## Fbxo2 – F-box protein 2 in Rattus norvegicus

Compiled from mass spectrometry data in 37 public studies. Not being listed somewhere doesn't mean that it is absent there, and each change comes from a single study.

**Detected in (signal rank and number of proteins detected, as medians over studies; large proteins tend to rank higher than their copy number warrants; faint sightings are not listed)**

* cochlea	#34 of 2000 (1 study)
* trigeminal ganglion	#160 of 4800 (1 study)
* spinal cord	#360 of 6700 (2 studies, 290 to 430)
* PC12 cells	#340 of 3700 (2 studies, 240 to 440)
* spinal dorsal horn	#370 of 1700 (1 study)
* cultured neuronal cells	#810 of 6300 (1 study)
* hippocampus	#860 of 4400 (9 studies, middle half 610 to 930)
* medial amygdala	#960 of 4500 (1 study)
* neocortex	#830 of 3300 (1 study)
* brain	#840 of 3300 (5 studies, 640 to 1100)
* cerebral cortex	#1000 of 3900 (1 study)
* visual cortex	#920 of 1900 (1 study)
* nucleus accumbens	#1600 of 5900 (2 studies, 1500 to 1700)
* INS-1 cells	#1500 of 5000 (1 study)
* cortical neurons	#1500 of 4700 (1 study)
* medial prefrontal cortex	#1500 of 4500 (1 study)
* neurointermediate lobe of pituitary	#2000 of 7400 (2 studies, 1900 to 2100)
* frontal cortex	#1900 of 5800 (2 studies, 1400 to 2300)
* INS-1E cells	#2400 of 6300 (2 studies, 1000 to 3800)
* RCS cells	#1800 of 3400 (1 study)
* cerebellar white matter	#2600 of 4900 (1 study)

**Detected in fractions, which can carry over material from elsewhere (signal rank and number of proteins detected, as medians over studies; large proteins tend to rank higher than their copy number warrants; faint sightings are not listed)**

* cultured neuronal cells, culture medium	#830 of 2900 (1 study)
* hippocampus, synaptoneurosomes	#1100 of 3800 (1 study)
* INS-1E cells, cytoplasm	#1600 of 6800 (1 study)

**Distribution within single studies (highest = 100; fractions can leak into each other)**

* fractions of INS-1E cells: cytoplasm 100, whole 25, nucleus 9, membranes 8

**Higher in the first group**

* Torin1 vs untreated, Fam134a knockout, in rat RCS chondrosarcoma cells: 1.5x (n=4)

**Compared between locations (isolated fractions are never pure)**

* brain vs liver, in Rattus norvegicus: quantified only in brain (n=3)
* cytoplasm vs total lysate, in Rattus norvegicus INS-1E cells: 3x higher (n=3)
* membrane fraction vs total lysate, in Rattus norvegicus INS-1E cells: 3.6x lower (n=3)
* nucleus vs total lysate, in Rattus norvegicus INS-1E cells: 3x lower (n=3)